Title: Sentrin-specific protease 6 (SENP6) in Homo sapiens [Q9GZR1]

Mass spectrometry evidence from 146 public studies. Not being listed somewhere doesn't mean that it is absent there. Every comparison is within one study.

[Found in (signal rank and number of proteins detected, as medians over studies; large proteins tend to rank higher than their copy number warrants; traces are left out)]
- embryoid bodies: rank 2400 of 7200 (1 study)
- 2-cell embryo: rank 2300 of 6100 (1 study)
- MEL202 R625G-DEG cells: rank 2900 of 7900 (1 study)
- germinal vesicle oocytes: rank 2500 of 6000 (1 study)
- KBM-7 cells: rank 2800 of 7500 (1 study)
- OCI-AML2 cells: rank 2200 of 4400 (1 study)
- D283 Med cells: rank 3300 of 9600 (1 study)
- Kasumi-1 cells: rank 2000 of 3000 (1 study)
- OCI-AML3 cells: rank 2000 of 2900 (1 study)
- MIA PaCa-2 cells: rank 2900 of 6000 (2 studies, 1600 to 4100)
- NCI-H929 cells: rank 3500 of 8500 (1 study)
- 22Rv1 cells: rank 3300 of 7300 (1 study)
- RC-K8 cells: rank 3500 of 7800 (1 study)
- JJN-3 cells: rank 3800 of 8400 (1 study)
- K562 cells: rank 3800 of 8100 (5 studies, 1100 to 4500)
- OCI-Ly1 cells: rank 3700 of 7900 (1 study)
- HFFF-TERT fibroblasts (Homo sapiens with Human betaherpesvirus 5): rank 3300 of 6200 (1 study)
- SUM159PT cells: rank 3600 of 7200 (1 study)
- T-REx-293 cells: rank 4100 of 8900 (1 study)
- SNU-C5 cells (Homo sapiens with Escherichia coli): rank 4200 of 9100 (1 study)
- foreskin fibroblasts: rank 3900 of 7200 (1 study)
- renal proximal tubular epithelial cells: rank 4000 of 7500 (1 study)
- cultured breast cell line: rank 3800 of 6900 (1 study)
- renal proximal tubular epithelial cells (Homo sapiens with BK polyomavirus): rank 4000 of 7500 (1 study)
- NALM-6 cells: rank 4200 of 8100 (1 study)
- embryonic stem cells: rank 4500 of 9300 (2 studies, 4300 to 4700)
- NCI-H1568 cells: rank 4000 of 7200 (1 study)
- CD34+ hematopoietic stem/progenitor cells: rank 3900 of 7000 (1 study)
- SNU-C5 cells: rank 4200 of 8000 (1 study)
- OVCAR-8 cells: rank 3900 of 6600 (1 study)
- RKO cells: rank 4000 of 7000 (1 study)
- HMC3 cells: rank 4300 of 8200 (1 study)
- fibroblasts (Homo sapiens with Murine respirovirus): rank 4100 of 7300 (1 study)
- HEK293T cells: rank 4100 of 7300 (7 studies, 3200 to 6500)
- kidney tubular epithelial cells: rank 4700 of 9200 (1 study)
- induced pluripotent stem cells: rank 4300 of 8000 (6 studies, 2500 to 5800)
- Huh7 cells: rank 4900 of 10000 (2 studies, 3900 to 6000)
- LX-2 cells: rank 4200 of 7300 (2 studies, 3200 to 5100)
- SEM cells: rank 4400 of 8100 (1 study)
- MM.1S cells: rank 4500 of 8300 (1 study)
- fibroblasts: rank 4200 of 7300 (1 study)
- MDA-MB-231 cells: rank 4200 of 7300 (3 studies, 3200 to 5400)
- iPSC-derived neurons: rank 4300 of 7500 (2 studies, 4100 to 4500)
- THP-1 cells: rank 4200 of 7100 (1 study)
- 1321N1 cells: rank 5200 of 11000 (1 study)
- A549 cells (Homo sapiens with Simian adenovirus Y25 with Severe acute respiratory syndrome coronavirus 2): rank 4100 of 6400 (1 study)
- HT-1080 cells: rank 4800 of 8900 (1 study)
- HFFF-TERT fibroblasts (Homo sapiens with human cytomegalovirus): rank 3900 of 5800 (1 study)
- Flp-In T-REx 293 cells: rank 4700 of 8300 (1 study)
- Hs 578T cells: rank 3800 of 5500 (1 study)
- TIG-3 cells: rank 4200 of 6700 (1 study)
- HT-29 cells: rank 4300 of 6800 (1 study)
- HAP1 cells: rank 4400 of 7400 (4 studies, 3800 to 5000)
- A549 cells: rank 4100 of 6300 (2 studies)
- MDA-MB-468 cells: rank 5400 of 11000 (1 study)
- cancer cell lines: rank 4400 of 7300 (1 study)
- SKOV3-IP1 cells: rank 4100 of 6300 (1 study)
- DAOY cells: rank 4400 of 7000 (1 study)
- Mast97 cells: rank 5000 of 8700 (1 study)
- HaCaT cells: rank 4400 of 6600 (1 study)
- U937 cells: rank 4600 of 7300 (1 study)
- iPSC-derived cardiomyocytes: rank 5100 of 8600 (2 studies, 4000 to 6200)
- WM239A cells: rank 4600 of 7200 (1 study)
- MD55A3 cells: rank 4800 of 7700 (1 study)
- Ishikawa cells: rank 4600 of 6800 (1 study)
- induced neurons: rank 5000 of 8100 (2 studies, 3600 to 6400)
- MCF7 cells: rank 5200 of 8600 (1 study)
- HaCaT cells (Homo sapiens with Human alphaherpesvirus 1): rank 4500 of 6600 (1 study)
- HEK293 cells: rank 5100 of 8200 (9 studies, middle half 3200 to 5200)
- fibroblasts (Homo sapiens with Human betaherpesvirus 5): rank 4700 of 6900 (1 study)
- SH-SY5Y cells: rank 5400 of 9000 (4 studies, 5100 to 5700)
- MAST109 cells: rank 5300 of 8700 (1 study)
- Merkel cell carcinoma xenograft tumor (Homo sapiens with Mus musculus): rank 5900 of 11000 (1 study)
- LS180 cells: rank 6000 of 11000 (1 study)
- urothelial cells (Homo sapiens with BK polyomavirus): rank 5000 of 7500 (1 study)
- BT-20 cells: rank 5200 of 8100 (1 study)
- ARPE-19 cells: rank 5300 of 8300 (1 study)
- LNCaP cells: rank 5400 of 8800 (1 study)
- urothelial cells: rank 5000 of 7500 (1 study)
- SU.86.86 cells: rank 5200 of 7900 (1 study)
- A375 cells: rank 5500 of 9000 (1 study)
- VCaP cells: rank 4900 of 7100 (1 study)
- U2OS cells: rank 5300 of 8300 (2 studies, 5100 to 5600)
- mesenchymal stem cells: rank 5100 of 7500 (1 study)
- Flp-In 293 cells: rank 5200 of 7700 (1 study)
- HCT116 cells: rank 5300 of 7800 (5 studies, 4600 to 5800)
- HEK293 Flp-In cells: rank 5700 of 8400 (1 study)
- PANC-1 cells: rank 5500 of 7800 (1 study)
- lentoid bodies: rank 5800 of 8700 (1 study)
- lymphoma cell lines: rank 5900 of 9100 (1 study)
- KCNR cells: rank 5900 of 8700 (1 study)
- SK-MEL-28 cells: rank 6600 of 11000 (1 study)
- NCI-H660 cells: rank 6500 of 9500 (1 study)

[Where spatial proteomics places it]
- nucleus: U2OS cells, NCI-H1568 cells, NCI-H1975 cells, NCI-H2009 cells, NCI-H727 cells, Flp-In 293 cells, HEK293 cells
- nucleosol: HCC827 cells, MCF7 cells, NCI-H322 cells

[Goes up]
- primary B cells isolated from human peripheral blood and cultured; EBV infection (2 days) vs uninfected: 1.6x (n=3)
- primary B cells isolated from human peripheral blood and cultured; EBV infection (4 days) vs uninfected: 1.3x (n=3)
- adipocytes differentiated in culture from stromal vascular fraction cells of human subcutaneous adipose tissue; rosiglitazone vs solvent control: 1.6x (n=7)
- human HEK293T cells; chronic heat stress 39 °C for 1 day vs 37 °C, wild type: 1.8x (n=3)
- human HEK293T cells; chronic heat stress 39 °C for 4 days vs 37 °C, wild type: 1.8x (n=3)
- human HFFF-TERT fibroblasts; MG132 (from 2 h after infection) vs no MG132, in vaccinia virus infection at 12 h: 1.4x (n=3)
- human induced pluripotent stem cells 201B7 vs human dermal fibroblasts HDF1388 in culture; iPSC 201B7 vs parental dermal fibroblasts: 2.7x (n=3)

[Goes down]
- 10-week cortical organoids differentiated from human induced pluripotent stem cells vs human induced pluripotent stem cells (UCLiOO017-A-1 line); cortical organoids (IDMA medium) vs undifferentiated iPSCs: quantified only in iPSC (n=3)
- cultured human cells; covalent PIN1 inhibitor CL41 vs DMSO: 1.4x (n=2)
- patient-derived GNS166 glioma stem cells cultured as adherent neural stem cell cultures; 5 µM FRB56 vs untreated: quantified only in Control (n=4)
- human HEK293 cells; BI03058451 (1 µM, 24 h) vs DMSO: 1.4x (n=3)
- human HEK293 cells; cycloheximide (100 µg/ml, 24 h) vs DMSO: 1.4x (n=3)
- human HEK293 cells; CC-885 (1 µM, 24 h) vs DMSO: 1.4x (n=3)
- human HEK293T cells; MG132 vs DMSO in cysteine-free medium: 1.6x (n=4)
- human HepG2 hepatoma cells; acetaminophen vs DMSO vehicle: 1.6x (n=3)
- human HFFF-TERT telomerase-immortalised foreskin fibroblasts; MVA infection with cytosine arabinoside (18 h) vs mock-infected: 1.9x (n=2)
- human HT29 colorectal cancer cells; PHD2 and GSTP1 double knockout vs control: 1.9x (n=3)
- proliferative early-passage human IMR90 lung fibroblasts; Inflachromene (5 days) vs untreated: 1.7x (n=3)
- proliferative early-passage human IMR90 lung fibroblasts; DMAG-17 (3 days) vs untreated: 1.7x (n=3)
- H9 human embryonic stem cells differentiating into induced neurons by NGN2 induction; day 8 vs day 0 of neuronal differentiation: 1.5x (n=2)
- day-12 induced neurons derived from human H9 embryonic stem cells; ATG12 knockout vs wild type: 1.4x (n=3)
- human iPSC-derived cells carrying doxycycline-inducible NGN2, cultured feeder-free; day 14 of neuronal induction vs undifferentiated iPSCs: 1.5x (n=3)
- human KOLF2.1J iPSCs differentiated into neurons in culture; day 7 of neuronal differentiation vs undifferentiated iPSCs: 1.6x (n=5)
- human KOLF2.1J iPSCs differentiated into neurons in culture; day 10 of neuronal differentiation vs undifferentiated iPSCs: 2x (n=5)
- human KOLF2.1J iPSCs differentiated into neurons in culture; day 14 of neuronal differentiation vs undifferentiated iPSCs: 2.8x (n=5)
- human KOLF2.1J iPSCs differentiated into neurons in culture; day 21 of neuronal differentiation vs undifferentiated iPSCs: 2.7x (n=5)
- human KOLF2.1J iPSCs differentiated into neurons in culture; day 28 of neuronal differentiation vs undifferentiated iPSCs: 2.6x (n=5)
- human NGN3-inducible iPSC-derived neurons (NGN3m line) differentiated in culture; day 5 vs day 0 of doxycycline-induced NGN3 differentiation: quantified only in Day 0 (n=3)
- human NGN3-inducible iPSC-derived neurons (NGN3m line) differentiated in culture; day 5 vs day 3 of doxycycline-induced NGN3 differentiation: quantified only in Day 3 (n=3)
- human Ff-I01 iPSCs differentiated into hepatocyte-like cells in 2D culture; day 7 of differentiation vs day 0 iPSCs: 1.7x (n=3)
- human Ff-I01 iPSCs differentiated into hepatocyte-like cells in 2D culture; day 13 of differentiation vs day 0 iPSCs: 1.7x (n=3)
- human Ff-I01 iPSCs differentiated into hepatocyte-like cells in 2D culture; day 17 of differentiation vs day 0 iPSCs: 2.4x (n=2)
- human Ff-I01 iPSCs differentiated into hepatocyte-like cells in 2D culture; day 21 of differentiation vs day 0 iPSCs: 2.3x (n=3)
- NP-40-soluble proteins of human K562 cells; heat shock (1 h recovery) vs mock shock: 1.5x (n=3)
- human LNCaP cells; compound T (48 h) vs DMSO: 2.7x (n=3)
- human MDA-MB-231 breast cancer cells; palbociclib (7 days) vs DMSO, in serum-containing medium: 1.8x (n=2)
- human MDA-MB-231 breast cancer cells; palbociclib (7 days) vs DMSO, serum-free medium for the last 24 h: 1.4x (n=3)
- human MM.1S multiple myeloma cells; E14 (1 µM, 18 h) vs DMSO: 1.9x (n=4)
- human OMM2.5 uveal melanoma cells expressing Cas9 with a doxycycline-inducible CDS2 sgRNA; doxycycline-induced CDS2 knockout vs DMSO vehicle: 1.4x (n=3)
- pancreatic cells differentiated in vitro from human embryonic stem cell line HUES8; day 59 duct-like organoids vs day 13 pancreatic progenitors: 1.3x (n=3)
- human PaTu-8988T pancreatic cancer cells; 5 uM brequinar (24 h) vs DMSO: 1.5x (n=3)
- human PC3 cells; compound T (48 h) vs DMSO: 2x (n=3)
- human ReNcell neural stem cells differentiated into neurons; day 3 vs day 0 of neuronal induction, 2D culture: 1.7x (n=2)
- human ReNcell neural stem cells differentiated into neurons; day 8 vs day 0 of neuronal induction, 2D culture: 2x (n=2)
- human ReNcell neural stem cells differentiated into neurons; day 18 vs day 0 of neuronal induction, 2D culture: 2.1x (n=2)
- human ReNcell neural stem cells differentiated into neurons; day 8 vs day 0 of neuronal induction, 3D culture: 1.9x (n=2)
- human ReNcell neural stem cells differentiated into neurons; day 18 vs day 0 of neuronal induction, 3D culture: 3.6x (n=2)
- in vitro differentiated human SGBS adipocytes; 10 µM TBBPA vs DMSO (8 days): 1.8x (n=4)
- human SW1222 colorectal cancer cells; hypoxia vs normoxia, both at pH 7.4: 2.2x (n=3)
- human SW1222 colorectal cancer cells; hypoxia vs normoxia, both at pH 6.4: 2.8x (n=3)
- human SW1222 colorectal cancer cells; acidic pH 6.4 vs pH 7.4, both in hypoxia: 2x (n=3)
- undifferentiated human THP-1 monocytic cells; 20 nm ammonium gold nanoparticles (15 µg/mL, 24 h) vs untreated: 2.8x (n=3)
- PMA-differentiated human THP-1 macrophages; MVA infection (12 h) vs mock-infected (12 h): 1.6x (n=2)
- PMA-differentiated human THP-1 macrophages; MVA infection with cytosine arabinoside (12 h) vs mock-infected (12 h): 1.7x (n=2)
- PMA-differentiated human THP-1 macrophages; heat-inactivated MVA (12 h) vs mock-infected (12 h): 1.4x (n=2)
- human U251 glioblastoma cells under continuous temozolomide treatment; temozolomide for 6 days vs untreated: 2.1x (n=5)
- human U251 glioblastoma cells under continuous temozolomide treatment; temozolomide for 10 days vs untreated: 1.9x (n=5)
- human VCaP prostate cancer cells after 2 days in hormone-deprived medium; 1 nM R1881 for 28 h vs DMSO: 1.5x (n=3)
- human VL-17A cells (HepG2 derivative overexpressing alcohol dehydrogenase and CYP2E1); 100 mM ethanol for 48 h vs untreated: 2x (n=5)

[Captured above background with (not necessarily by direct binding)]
- streptavidin pull-downs of biotinylated proteins from human AD-293 cells transiently expressing BirA* fusions, grown with biotin; BirA*-TLK2 pull-down vs BirA* alone: 8.2x (n=9)
- BioID streptavidin pull-downs of BirA*-ARGLU1 from human Flp-In T-REx 293 cells vs streptavidin pull-downs of BirA* control from human Flp-In T-REx 293 cells; BirA*-ARGLU1 pull-down vs BirA* alone, both vehicle-treated: 190x (n=2)
- BioID streptavidin pull-downs of BirA*-GR from human Flp-In T-REx 293 cells vs streptavidin pull-downs of BirA* control from human Flp-In T-REx 293 cells; BirA*-GR pull-down vs BirA* alone, both with dexamethasone: 150x (n=2)
- streptavidin pull-downs of BioID-labelled proteins from human Flp-In T-REx 293 cells; PIH1D1 BioID vs EGFP BioID, with FBS: 2.2x (n=3)
- streptavidin pull-downs of BioID-labelled proteins from human Flp-In T-REx 293 cells; PIH1D1 BioID vs EGFP BioID, starvation: 2x (n=3)
- BioID proximity-labeling pull-downs from human Flp-In T-REx 293 cells; BirA-ADAR1 p110 EAA mutant vs BirA-GFP, untreated: quantified only in p110 EAA untreated (n=3)
- streptavidin pull-downs from human HEK293 cells; tLT330-BirA*Flag pull-down vs BirA*Flag alone: 4.3x (n=3)
- anti-HA pull-downs from human HepG2-NTCP cells transfected with empty vector or HA-tagged hepatitis B virus core protein; HBc-HA pull-down vs empty vector control pull-down: quantified only in HBc-HA (n=3)
- streptavidin pull-downs of biotinylated proteins from human MRC-5/hTERT lung fibroblasts expressing TurboID fusions; IRF9-TurboID vs TurboID-GFP, both with IFN-α2 for 20 min: quantified only in IRF9 20 min (n=3)
- neutravidin pull-downs of biotinylated proteins from human NB4 cells expressing BirA ligase; C/EBPα p42-BirA vs BirA alone: 3.7x (n=8)
- neutravidin pull-downs of biotinylated proteins from human NB4 cells expressing BirA ligase; C/EBPα p30-BirA vs BirA alone: 2.5x (n=4)
- streptavidin pull-downs of biotinylated proteins from human RKO cells expressing TurboID-TRIM52 vs streptavidin pull-downs of biotinylated proteins from human RKO cells expressing TurboID-EGFP; TurboID-TRIM52 pull-down vs TurboID-EGFP pull-down, both untreated: 3.5x (n=3)
- streptavidin pull-downs of biotinylated proteins from human RKO cells expressing TurboID-TRIM52 vs streptavidin pull-downs of biotinylated proteins from human RKO cells expressing TurboID-EGFP; TurboID-TRIM52 pull-down vs TurboID-EGFP pull-down, both with epoxomicin: 4.9x (n=3)
- streptavidin pull-downs from human U2OS cell lines stably expressing TurboID constructs; TurboID-PML wild type vs TurboID alone: quantified only in PML WT (n=3)
- streptavidin pull-downs from human U2OS cell lines stably expressing TurboID constructs; TurboID-PML 3MAS mutant vs TurboID alone: quantified only in PML 3MAS (n=3)
- streptavidin pull-downs from human U2OS cell lines stably expressing TurboID constructs; TurboID-PML wild type vs TurboID alone, both with arsenic trioxide: quantified only in PML WT ATO (n=3)

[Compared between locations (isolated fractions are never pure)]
- Homo sapiens; fibroblasts vs iPSCs: 1.7x lower (n=3)
- Homo sapiens HEK293F cells; nuclear fraction vs cytoplasmic fraction: 5.5x higher (n=4)
- Homo sapiens; HT-29 cells vs iPSCs: 1.6x lower (n=3)
- Homo sapiens; RKO cells vs iPSCs: 1.4x lower (n=3)

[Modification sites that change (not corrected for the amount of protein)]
- S221 phosphorylation (Q9GZR1): human HaCaT cells; 10% serum (10 min) vs untreated: 3.8x higher (n=4)
- S221 phosphorylation (Q9GZR1): human ML-1 cells; 10% serum (10 min) vs untreated: 5.6x higher (n=4)
- S221 phosphorylation (Q9GZR1): human OVCAR5 ovarian cancer cells; cisplatin for 24 h vs untreated, V5-CT45 cells: 1.8x lower (n=4)
- S335 and/or S336 phosphorylation (Q9GZR1): human BL-2 Burkitt lymphoma cells; 30 min anti-IgM stimulation vs unstimulated, both with DMSO solvent: 1.4x lower (n=2)
- S335 and/or S336 phosphorylation (Q9GZR1): human WM239a melanoma cells stably expressing BRAF V600E; trametinib (1 µM, 2 h) vs DMSO: 2.7x higher (n=4)
- S352 phosphorylation (Q9GZR1): human cardiac myocytes (HCM) in culture; 10% serum (10 min) vs untreated: 2.1x lower (n=4)
- S352 phosphorylation (Q9GZR1): human DLD-1 cells; 10% serum (10 min) vs untreated: 1.7x lower (n=4)
- S352 phosphorylation (Q9GZR1): human skin-derived mast cells cultured from skin; SCF (8 min) vs untreated: 2.6x lower (n=3)
- S352 phosphorylation (Q9GZR1): human skin-derived mast cells cultured from skin; SCF (30 min) vs untreated: 2.1x lower (n=3)
- S352 phosphorylation (Q9GZR1): human skin-derived mast cells cultured from foreskin tissue; SCF (8 min) vs untreated: 2.6x lower (n=3)
- S352 phosphorylation (Q9GZR1): human skin-derived mast cells cultured from foreskin tissue; SCF (30 min) vs untreated: 2.1x lower (n=3)
- S362 phosphorylation (Q9GZR1): human OVCAR5 ovarian cancer cells; cisplatin for 24 h vs untreated, V5 control cells: 2.8x higher (n=4)
- S362 phosphorylation (Q9GZR1): human OVCAR5 ovarian cancer cells; cisplatin for 24 h vs untreated, V5-CT45 cells: 3.1x higher (n=4)
- S9 phosphorylation (Q9GZR1): human DLD-1 cells; 10% serum (10 min) vs untreated: 4.2x lower (n=4)
- S9 phosphorylation (Q9GZR1): human SU-DHL-4 cells; additional 10% serum (10 min) vs untreated: 28x lower (n=4)
- S919 phosphorylation (Q9GZR1): human RPE1 epithelial cells; DYRK1B-SFB overexpression (doxycycline, 36 h) vs DYRK1B control line: 3.1x lower (n=2)
- S919 phosphorylation (Q9GZR1): human RPE-1 retinal pigment epithelial cells; DYRK1A(WT)-SFB overexpression vs parental: 1.4x lower (n=4)
- S919 phosphorylation (Q9GZR1): human SW-480 colorectal adenocarcinoma cells; LB-100 (4 µM, 12 h) vs untreated: 1.6x lower (n=4)